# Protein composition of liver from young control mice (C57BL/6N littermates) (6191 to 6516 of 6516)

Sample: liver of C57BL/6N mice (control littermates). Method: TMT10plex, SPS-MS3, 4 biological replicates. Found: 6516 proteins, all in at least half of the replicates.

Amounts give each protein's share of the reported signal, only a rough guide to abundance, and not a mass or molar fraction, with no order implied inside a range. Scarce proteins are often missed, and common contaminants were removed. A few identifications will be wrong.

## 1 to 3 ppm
- Abtb2
- Adck1
- Ajuba
- Aktip
- Alkbh8
- Alox12
- Ankrd11
- Arap2
- Arap3
- Arhgap24
- Arhgap27
- Arhgap30
- Arhgap32
- Arhgap4
- Arhgef10
- Armh3
- Asap3
- Atg13
- Aurkb
- Axin1
- Bach1
- Baz1a
- Bclaf3
- Bcorl1
- Bicra
- Bltp2
- Brf1
- C1rb/C1ra
- Card10
- Card19
- Cbx6
- Ccdc107
- Ccdc174
- Ccdc85b
- Cdca2
- Cdh3
- Cdk5rap1
- Cenph
- Cenpt
- Cep192
- Cfap97
- Chad
- Chgb
- Chka
- Chmp4c
- Cir1
- Clcn7
- Cnot7
- Cntln
- Col11a1
- Col16a1
- Comtd1
- Coro2b
- Ctf1
- Cyb5r4
- Cyp2j6
- Cyth2
- D3Ertd751e
- Ddhd2
- Dennd5a
- Derl1
- Dgat2
- Dgka
- Dhx34
- Dhx35
- Dhx57
- Dhx58
- Dmbt1
- Dvl2
- Dxo
- Dyrk4
- Ear6
- Egln1
- Elp6
- Endov
- Enpp4
- Ero1b
- Eya3
- Fam118b
- Fam20b
- Fap
- Fastkd5
- Fbh1
- Fgd2
- Fgfr1
- Flywch2
- Fnip1
- Ftsj1
- Gipc2
- Gnptg
- Gon4l
- Gorasp1
- Gprasp1
- Gramd2b
- Gtpbp6
- Gypc
- H2-Ab1
- Hectd4
- Helz
- Hira
- Hsf1
- Idi1
- Ifi203
- Ifnar2
- Ift81
- Irag2
- Irak1
- Isg20l2
- Itm2b
- Jund
- Kansl3
- Kat6a
- Katnal1
- Kctd17
- Kiaa0232
- Kif20a
- Klf13
- Lad1
- Lama3
- Lepr
- Lipt2
- Loxl4
- Lsm11
- Lxn
- Lzts2
- Maff
- Mafk
- Malt1
- Map2k5
- Map2k7
- Map3k11
- Map3k3
- Map4k2
- Mapda
- Mark4
- Med25
- Mib2
- Mid1
- Mief1
- Mindy2
- Mmadhc
- Mpig6b
- Mplkip
- Mtf1
- Myo1f
- Myo5c
- Myo9a
- Ncoa6
- Nle1
- Nme4
- Nopchap1
- Npm3
- Npr1
- Nsd2
- Nubp1
- Nudt16l1
- Nufip1
- Nup85
- Omd
- Osbpl2
- Pamr1
- Pank3
- Paxip1
- Pcbp3
- Pcdhgc3
- Pdcd7
- Pdzrn3
- Phf1
- Pik3ca
- Pinx1
- Pitpnc1
- Plcl1
- Pld1
- Plekha3
- Pmf1
- Polg
- Polr2m
- Polr3c
- Ppm1l
- Ppp1r14b
- Ppp1r3b
- Ppp4r4
- Praf2
- Prag1
- Prdm2
- Prkag2
- Prps2
- Pttg1
- Pus7l
- Pwp2
- Pwwp3a
- Pwwp4a
- Q8BGC1 (UPF0489 protein C5orf22 homolog)
- Qtrt1
- Rab23
- Rab3il1
- Rad18
- Rapgef1
- Rasa4
- Rasal1
- Rassf2
- Retnlg
- Rnf168
- RO60
- S100g
- Saraf
- Sdhc
- Sesn1
- Shld1
- Shprh
- Shq1
- Sirt7
- Slc12a4
- Slc39a10
- Slc4a7
- Slc9a1
- Smarcd1
- Smpd3
- Snrnp35
- Spa17
- Spcs1
- Spp1
- Spry4
- Stn1
- Sun1
- Syde2
- Syn1
- Synj2
- Szt2
- Taf12
- Tanc2
- Tceanc2
- Tchh
- Tfcp2
- Thap12
- Tinag
- Tm9sf3
- Tmed1
- Tmem11
- Tmem132e
- Tmem168
- Tmem175
- Tmem176b
- Tmem59
- Tmem70
- Tmprss6
- Tpbgl
- Trappc2l
- Trappc6b
- Tsen54
- Ttc27
- Ttc28
- Ttf1
- Ttl
- Ube2f/Ube2fb
- Ubtd2
- Ucp1
- Urgcp
- Usp34
- Usp54
- Wdfy4
- Yeats2
- Zbtb11
- Zbtb38
- Zc3h12c
- Zc3h3
- Zc3h7a
- Zfand2b
- Zfyve26
- Zim1
- Zmym3
- Znf280c
- Znf48
- Znf516
- Znf768

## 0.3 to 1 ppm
- Aagab
- Aatk
- Abl2
- Aplf
- Camkk2
- Cdc16
- Cdc42se2
- Cfap418
- Clec3a
- Cntrob
- Cop1
- Crcp
- Ddx59
- Dennd4b
- Dmwd
- Dvl1
- Exoc6b
- Fbxw9
- Frmd4b
- Gle1
- Hps1
- Kdm5b
- Klb
- Matn4
- Med19
- Mtcl3/Mtcl1
- Mtg2
- Nf1
- Orc4
- Otud1
- Pask
- Pop4
- Ppdpf
- Selenow
- Setx
- Slc25a19
- Sting1
- Sycp1
- Tasp1
- Tie1
- Tp53inp2
- Tsen15
- Ttc13
- Uck2
- Wtip
- Xpo4
- Zc3h6

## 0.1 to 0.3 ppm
- Hivep2/Hivep1
- Lamb3
- Pde7b
- Sh3tc1